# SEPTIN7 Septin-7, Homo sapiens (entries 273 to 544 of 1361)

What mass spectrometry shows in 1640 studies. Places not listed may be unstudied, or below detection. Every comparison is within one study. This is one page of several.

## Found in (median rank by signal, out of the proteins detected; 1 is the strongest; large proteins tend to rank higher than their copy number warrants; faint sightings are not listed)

WM-266-4 cells [no. 300 of 2500 (1 study)]
U2OS cells [no. 440 of 5400 (17 studies, middle half 340 to 670)]
NBL-S cells [no. 370 of 3900 (1 study)]
differentiated SH-SY5Y cells [no. 220 of 1300 (1 study)]
LM2 cells [no. 510 of 7400 (1 study)]
mature monocyte-derived dendritic cells [no. 370 of 3800 (1 study)]
bone marrow mesenchymal stromal cells [no. 420 of 4800 (2 studies, 390 to 440)]
OECM-1 cells [no. 490 of 6700 (1 study)]
meningioma [no. 200 of 1100 (3 studies, 190 to 220)]
LPS141 cells [no. 490 of 6600 (1 study)]
AC16 cells [no. 480 of 6500 (2 studies, 430 to 540)]
ovary [no. 360 of 3600 (2 studies, 270 to 450)]
lung [no. 330 of 3100 (11 studies, middle half 260 to 470)]
prostate [no. 300 of 2500 (5 studies, 160 to 1100)]
Huh7 cells (Homo sapiens with Severe acute respiratory syndrome coronavirus 2) [no. 460 of 5900 (2 studies, 320 to 610)]
CD8+ T cells [no. 300 of 2400 (4 studies, 140 to 1200)]
Purkinje cells [no. 360 of 3400 (1 study)]
NCI-H1975 cells [no. 450 of 5500 (2 studies)]
ovarian clear cell carcinoma cells [no. 480 of 6100 (1 study)]
olfactory mucosa [no. 350 of 3300 (1 study)]
Ishikawa cells [no. 450 of 5400 (2 studies, 430 to 480)]
3D bone model [no. 360 of 3300 (1 study)]
HEK293T cells (Homo sapiens with Severe acute respiratory syndrome coronavirus 2) [no. 450 of 5200 (1 study)]
H1299 cells [no. 530 of 7300 (3 studies, 320 to 840)]
lymphoblastoid cells [no. 370 of 3600 (2 studies, 320 to 420)]
HT-29 cells [no. 530 of 7100 (6 studies, 170 to 1000)]
meninges [no. 330 of 2800 (2 studies, 190 to 470)]
HaCaT cells (Homo sapiens with Human alphaherpesvirus 1) [no. 480 of 5800 (1 study)]
ovarian tumor [no. 540 of 7300 (3 studies, 460 to 560)]
carotid atherosclerotic plaque [no. 350 of 3000 (2 studies, 190 to 500)]
NB1 cells [no. 580 of 8300 (2 studies, 570 to 580)]
JJN-3 cells [no. 580 of 8400 (1 study)]
mature monocyte-derived dendritic cells (Homo sapiens with human herpesvirus 1) [no. 390 of 3800 (1 study)]
adipocytes [no. 390 of 3700 (2 studies, 340 to 440)]
SK-MEL-147 cells [no. 570 of 8000 (1 study)]
Hs 578T cells [no. 480 of 5600 (2 studies, 370 to 590)]
iPSC-derived cortical neurons [no. 470 of 5500 (2 studies, 350 to 590)]
ES-2 cells [no. 440 of 4800 (1 study)]
kidney organoids [no. 400 of 3800 (2 studies)]
urothelial tumoroids [no. 400 of 3800 (1 study)]
peripheral blood leukocytes [no. 410 of 4100 (1 study)]
cortical neurons [no. 300 of 2200 (1 study)]
T cells [no. 400 of 3700 (7 studies, 130 to 540)]
prostate cancer cells [no. 550 of 7100 (3 studies, 460 to 840)]
Panc 10.05 cells [no. 480 of 5500 (1 study)]
exocrine pancreas parenchyma [no. 320 of 2500 (1 study)]
pheochromocytoma cells [no. 400 of 3600 (1 study)]
H1792 cells [no. 350 of 2900 (1 study)]
Caco-2 cells (Homo sapiens with Severe acute respiratory syndrome coronavirus 2) [no. 470 of 5100 (4 studies, 280 to 920)]
anus [no. 330 of 2600 (1 study)]
KURAMOCHI cells [no. 470 of 5100 (1 study)]
RH36 cells [no. 430 of 4300 (1 study)]
HPNE cells [no. 470 of 4900 (1 study)]
AsPC-1 cells [no. 420 of 4000 (3 studies, 380 to 630)]
SF188 cells [no. 350 of 2800 (1 study)]
ovarian carcinoma [no. 440 of 4400 (1 study)]
dermal microvascular endothelial cells [no. 550 of 6700 (2 studies, 360 to 730)]
metastatic tumor [no. 300 of 2100 (1 study)]
pancreatic stroma [no. 300 of 2000 (1 study)]
PSN1 cells [no. 630 of 8900 (1 study)]
cholangiocytes [no. 580 of 7500 (1 study)]
spleen [no. 380 of 3200 (1 study)]
SiHa cells (Homo sapiens with Human papillomavirus type 16) [no. 420 of 3900 (1 study)]
B cells [no. 360 of 2900 (3 studies, 160 to 1500)]
HCC1937 cells [no. 430 of 4100 (1 study)]
Huh7 cells (Homo sapiens with SARS coronavirus) [no. 540 of 6500 (1 study)]
peripheral blood AML blasts [no. 500 of 5500 (1 study)]
A673 cells [no. 520 of 5900 (2 studies, 500 to 550)]
KM12 cells [no. 500 of 5500 (2 studies, 400 to 600)]
craniopharyngioma [no. 410 of 3600 (1 study)]
cultured cancer cells [no. 620 of 8300 (1 study)]
osteosarcoma cells [no. 580 of 7100 (1 study)]
OPM-2 cells [no. 620 of 8100 (1 study)]
peripheral blood leukemia cells [no. 520 of 5600 (3 studies, 440 to 540)]
induced pluripotent stem cells [no. 570 of 7000 (20 studies, middle half 460 to 740)]
ileum [no. 410 of 3500 (1 study)]
A549 cells (Homo sapiens with Simian adenovirus Y25 with Severe acute respiratory syndrome coronavirus 2) [no. 550 of 6400 (1 study)]
articular chondrocytes [no. 440 of 4000 (2 studies, 340 to 530)]
WPMY-1 cells [no. 380 of 3100 (1 study)]
peripheral nerve [no. 150 of 450 (1 study)]
COR-L24 cells [no. 640 of 8500 (1 study)]
2102Ep cells [no. 390 of 3200 (1 study)]
femoral artery [no. 420 of 3600 (1 study)]
tumor pericytes [no. 520 of 5600 (1 study)]
iPSC-derived dopaminergic neurons [no. 660 of 8800 (1 study)]
bronchial epithelial cells [no. 420 of 3600 (2 studies, 230 to 620)]
U1 cells (Homo sapiens with Human immunodeficiency virus 1) [no. 570 of 6400 (1 study)]
Hs 766T cells [no. 350 of 2400 (2 studies, 300 to 390)]
tumor [no. 560 of 6200 (1 study)]
nasal epithelium ALI culture [no. 470 of 4300 (1 study)]
ABC-1 cells [no. 410 of 3300 (1 study)]
monocyte-derived mature dendritic cells (Homo sapiens with Human alphaherpesvirus 1) [no. 440 of 3900 (1 study)]
451Lu cells [no. 450 of 4000 (1 study)]
umbilical vein endothelial cells [no. 460 of 4100 (6 studies, 320 to 720)]
MCF7-TR cells [no. 400 of 3100 (1 study)]
T47D cells [no. 470 of 4300 (8 studies, middle half 450 to 530)]
cerebellar cortex [no. 240 of 1100 (2 studies, 71 to 410)]
pancreatic neuroendocrine neoplasm [no. 600 of 7000 (1 study)]
activated CD4+ T cells [no. 420 of 3400 (1 study)]
bone marrow mesenchymal progenitor cells [no. 420 of 3500 (1 study)]
iPSC-derived cardioids [no. 490 of 4600 (1 study)]
HFFF-TERT fibroblasts (Homo sapiens with Human betaherpesvirus 5) [no. 600 of 7000 (2 studies, 420 to 780)]
SET-2 cells [no. 550 of 5900 (1 study)]
A375 cells [no. 530 of 5500 (15 studies, middle half 510 to 640)]
fibroblastic foci [no. 320 of 2000 (2 studies, 280 to 360)]
colorectal tumor [no. 460 of 4000 (5 studies, 310 to 1200)]
A431 cells [no. 570 of 6200 (4 studies, 520 to 1400)]
SK-MEL-28 cells [no. 600 of 7000 (2 studies, 550 to 660)]
urothelial tumor cells [no. 440 of 3700 (1 study)]
CuFi-5 cells [no. 440 of 3700 (1 study)]
breast cell lines [no. 350 of 2300 (1 study)]
SD-1 cells [no. 550 of 5700 (1 study)]
nasal epithelium ALI culture (Homo sapiens with Severe acute respiratory syndrome coronavirus 2) [no. 480 of 4300 (1 study)]
brainstem organoids [no. 400 of 3000 (1 study)]
myospheres [no. 360 of 2500 (1 study)]
acute myeloid leukemia cells [no. 480 of 4300 (1 study)]
QH cells [no. 440 of 3500 (1 study)]
epiretinal membrane [no. 250 of 1200 (1 study)]
pericytes (Homo sapiens with Human immunodeficiency virus 1 with Severe acute respiratory syndrome coronavirus 2) [no. 600 of 6500 (1 study)]
DAOY cells [no. 570 of 5900 (2 studies, 530 to 610)]
MEG-01 cells [no. 630 of 7300 (2 studies, 600 to 660)]
A549 cells (Homo sapiens with Severe acute respiratory syndrome coronavirus 2) [no. 470 of 4100 (4 studies, 440 to 660)]
SNU-387 cells [no. 590 of 6300 (2 studies, 500 to 680)]
iPSC-derived macrophages [no. 500 of 4500 (4 studies, 420 to 640)]
pericytes (Homo sapiens with Severe acute respiratory syndrome coronavirus 2) [no. 600 of 6500 (1 study)]
gastric cancer cell lines [no. 650 of 7500 (1 study)]
293T cells (Homo sapiens with Severe acute respiratory syndrome coronavirus 2) [no. 650 of 7600 (1 study)]
UT-7 cells [no. 580 of 5900 (1 study)]
enteroids [no. 600 of 6300 (1 study)]
N/TERT keratinocytes [no. 520 of 4700 (1 study)]
leukemic stem/progenitor cells [no. 660 of 7800 (1 study)]
renal proximal tubular epithelial cells [no. 650 of 7500 (1 study)]
MM.1S cells [no. 570 of 5600 (8 studies, middle half 480 to 640)]
SKM-1 cells [no. 590 of 6000 (1 study)]
Calu-3 cells [no. 660 of 7400 (2 studies, 580 to 730)]
SU.86.86 cells [no. 680 of 7900 (1 study)]
renal proximal tubular epithelial cells (Homo sapiens with BK polyomavirus) [no. 660 of 7500 (1 study)]
pancreatic duct-like organoids [no. 550 of 5200 (2 studies, 280 to 810)]
lung microvascular endothelial cells [no. 520 of 4600 (1 study)]
HPAF-II cells [no. 470 of 3800 (2 studies, 430 to 510)]
skin tumor [no. 620 of 6500 (1 study)]
UM-UC-3 cells [no. 500 of 4100 (2 studies, 320 to 670)]
OVCAR-8 cells [no. 500 of 4100 (2 studies, 490 to 510)]
SW480 cells [no. 630 of 6700 (8 studies, middle half 520 to 720)]
Ramos cells [no. 520 of 4500 (5 studies, 270 to 630)]
MO3.13 cells [no. 350 of 2000 (3 studies, 320 to 560)]
colon cancer cells [no. 610 of 6100 (1 study)]
SK-HEP-1 cells [no. 470 of 3600 (1 study)]
A549 cells (Homo sapiens with Influenza B virus) [no. 570 of 5300 (1 study)]
intrahepatic cholangiocarcinoma cell lines [no. 400 of 2700 (1 study)]
SUIT-2 cells [no. 370 of 2300 (2 studies, 370 to 380)]
adipose-derived stem cells [no. 430 of 3100 (1 study)]
differentiated neurons [no. 440 of 3200 (1 study)]
ACH-3P cells [no. 400 of 2600 (1 study)]
A549 cells (Homo sapiens with Human adenovirus C serotype 5) [no. 590 of 5600 (1 study)]
bronchoalveolar lavage fluid [no. 530 of 4600 (1 study)]
RPE1 cells [no. 430 of 3000 (6 studies, 280 to 700)]
PC-3 and PC-3M cells [no. 400 of 2600 (1 study)]
SK-MEL-239 cells [no. 540 of 4700 (1 study)]
mammary epithelial and breast cancer cell lines [no. 520 of 4300 (1 study)]
IMR-32 cells [no. 440 of 3200 (1 study)]
RKO cells [no. 590 of 5600 (8 studies, middle half 480 to 650)]
SUIT-2.028 cells [no. 330 of 1700 (1 study)]
bone marrow mesenchymal stem cells [no. 500 of 4000 (3 studies, 400 to 560)]
OCI-AML5 cells [no. 610 of 5900 (1 study)]
kidney cortex [no. 540 of 4600 (2 studies)]
TT cells [no. 720 of 8100 (1 study)]
vertebra [no. 600 of 5700 (1 study)]
Caco-2 cells [no. 560 of 4900 (6 studies, 190 to 910)]
skin [no. 430 of 2900 (13 studies, middle half 350 to 580)]
NCH82 cells [no. 410 of 2600 (1 study)]
Capan-2 cells [no. 400 of 2400 (3 studies, 370 to 440)]
aortic valve [no. 500 of 3800 (1 study)]
LS1034 cells [no. 720 of 7900 (1 study)]
intervertebral disc (Homo sapiens with Mycobacterium tuberculosis) [no. 300 of 1400 (1 study)]
melanoma [no. 700 of 7300 (3 studies, 370 to 860)]
subcutaneous adipose tissue [no. 450 of 3100 (4 studies, 410 to 670)]
glioma stem cells [no. 680 of 7000 (3 studies, 120 to 710)]
C1R cells [no. 390 of 2200 (1 study)]
CD34+ bone marrow cells [no. 520 of 4100 (1 study)]
iPSC-derived skeletal muscle cells [no. 280 of 1200 (1 study)]
fibroblasts (Homo sapiens with human cytomegalovirus) [no. 660 of 6600 (1 study)]
HL-60 cells [no. 600 of 5300 (5 studies, 380 to 1600)]
SupT1 cells [no. 390 of 2300 (1 study)]
Mono-Mac-6 cells [no. 640 of 6000 (1 study)]
U251 cells [no. 610 of 5400 (3 studies, 320 to 670)]
LP-1 cells [no. 750 of 8100 (1 study)]
Hep3B2.1-7 cells [no. 670 of 6600 (1 study)]
RC-K8 cells [no. 730 of 7800 (1 study)]
AML cells [no. 640 of 6000 (3 studies, 640 to 2100)]
keratinocytes [no. 530 of 4100 (6 studies, 170 to 730)]
hCMEC/D3 cells [no. 620 of 5500 (2 studies, 350 to 880)]
dermis [no. 400 of 2300 (3 studies, 230 to 740)]
A1847 cells [no. 550 of 4400 (1 study)]
urothelial cells [no. 720 of 7500 (1 study)]
AML blasts [no. 590 of 5000 (1 study)]
Huh7 cells [no. 680 of 6500 (14 studies, middle half 610 to 890)]
DKFZ-BT40 cells [no. 630 of 5600 (1 study)]
HFFF2 cells (Homo sapiens with Human betaherpesvirus 5) [no. 690 of 6800 (1 study)]
JHOC-5 cells [no. 690 of 6900 (2 studies, 370 to 1000)]
neuroepithelial stem cells [no. 480 of 3200 (1 study)]
endometrial stromal cells [no. 300 of 1300 (1 study)]
bronchial epithelial cells (Homo sapiens with Severe acute respiratory syndrome coronavirus 2) [no. 620 of 5400 (1 study)]
NCI-H2030 cells [no. 630 of 5600 (2 studies, 400 to 860)]
sural nerve [no. 260 of 920 (1 study)]
A549 cells [no. 670 of 6200 (31 studies, middle half 550 to 760)]
SUM159PT cells [no. 640 of 5600 (6 studies, 490 to 990)]
OE33 cells [no. 580 of 4600 (2 studies, 550 to 600)]
bronchial epithelial cells (Homo sapiens with Severe acute respiratory syndrome-related coronavirus) [no. 630 of 5400 (1 study)]
HPAC cells [no. 420 of 2400 (3 studies, 350 to 650)]
trophectoderm stem cells [no. 470 of 3000 (1 study)]
HAP1 cells [no. 720 of 7100 (11 studies, middle half 610 to 860)]
MV4-11 cells [no. 690 of 6300 (6 studies, 380 to 980)]
H4 neuroglioma cells [no. 510 of 3500 (1 study)]
MDA-MB-231 cells [no. 560 of 4100 (37 studies, middle half 420 to 770)]
prostate tumor xenograft [no. 330 of 1500 (1 study)]
H292 cells [no. 350 of 1700 (1 study)]
RPMI-8226 cells [no. 680 of 6200 (2 studies, 560 to 800)]
HFE cells [no. 350 of 1700 (1 study)]
head and neck squamous cell carcinoma tumor [no. 830 of 9200 (1 study)]
NIH:OVCAR-3 cells [no. 610 of 4900 (1 study)]
LS180 cells [no. 900 of 11000 (1 study)]
HaCaT cells [no. 490 of 3200 (8 studies, middle half 460 to 560)]
T-ALL cells [no. 400 of 2100 (1 study)]
jejunal mucosa [no. 700 of 6400 (1 study)]
BT-549 cells [no. 670 of 5900 (4 studies, 540 to 780)]
hematopoietic stem cells [no. 510 of 3500 (1 study)]
MOLM-13 cells [no. 670 of 5800 (3 studies, 500 to 940)]
1321N1 cells [no. 910 of 11000 (1 study)]
PC-3 cells [no. 630 of 5200 (9 studies, middle half 550 to 810)]
ascending colon [no. 420 of 2300 (1 study)]
tumor interstitial fluid [no. 320 of 1400 (2 studies, 280 to 370)]
SK-N-BE(2) cells (Homo sapiens with Human alphaherpesvirus 3) [no. 660 of 5600 (1 study)]
HEL92.1.7 cells [no. 670 of 5800 (1 study)]
iPSC-derived microglia [no. 610 of 4800 (4 studies, 570 to 640)]
trophoblast stem cells [no. 580 of 4400 (1 study)]
SK-OV-3 cells [no. 550 of 3900 (5 studies, 210 to 640)]
HSMM-C3 cells [no. 570 of 4100 (1 study)]
nasal mucosa [no. 440 of 2400 (2 studies, 300 to 570)]
aortic smooth muscle cells [no. 640 of 5300 (1 study)]
RS4;11 cells [no. 680 of 5800 (1 study)]
CFPAC-1 cells [no. 410 of 2200 (2 studies, 410 to 420)]
MM6 cells [no. 680 of 5900 (1 study)]
intermediate monocytes [no. 570 of 4100 (1 study)]
giant cell tumor of bone cells [no. 750 of 7000 (1 study)]
urothelial cells (Homo sapiens with BK polyomavirus) [no. 780 of 7500 (1 study)]
olfactory neuroepithelial cells [no. 480 of 2900 (1 study)]
Huh7 cells (Homo sapiens with MERS coronavirus) [no. 740 of 6900 (1 study)]
A549 cells (Homo sapiens with Influenza A virus) [no. 750 of 7100 (4 studies, 710 to 780)]
BT-474 cells [no. 680 of 5800 (4 studies, 500 to 1100)]
bone marrow [no. 560 of 3800 (2 studies, 520 to 600)]
muscle-tendon tissue [no. 490 of 3000 (1 study)]
CD8+ CAR-T cells [no. 720 of 6400 (1 study)]
EOL-1 cells [no. 690 of 5900 (1 study)]
NT2 cells [no. 710 of 6100 (2 studies, 600 to 810)]
breast [no. 460 of 2600 (5 studies, 270 to 840)]
skull [no. 590 of 4200 (2 studies, 520 to 660)]
NCI-H1568 cells [no. 770 of 7200 (1 study)]
DKFZ-BT66 cells [no. 690 of 5700 (1 study)]
SW1710 cells [no. 460 of 2500 (1 study)]
cortex-derived Silk-Ovarioids [no. 220 of 580 (1 study)]
patient-derived tumoroids [no. 750 of 6600 (1 study)]
A2780 cells [no. 720 of 6100 (4 studies, 410 to 990)]
low-grade serous ovarian cancer cells [no. 540 of 3400 (1 study)]
HMEC-1 cells [no. 540 of 3300 (1 study)]
umbilical artery [no. 210 of 500 (1 study)]
SW1990 cells [no. 780 of 7000 (1 study)]
H441 cells [no. 810 of 7600 (3 studies, 760 to 1700)]
glioblastoma stem cells [no. 500 of 2900 (2 studies, 310 to 700)]
colon [no. 610 of 4300 (9 studies, middle half 410 to 650)]
mature scar [no. 350 of 1400 (1 study)]
HCT116 cells [no. 690 of 5400 (31 studies, middle half 560 to 780)]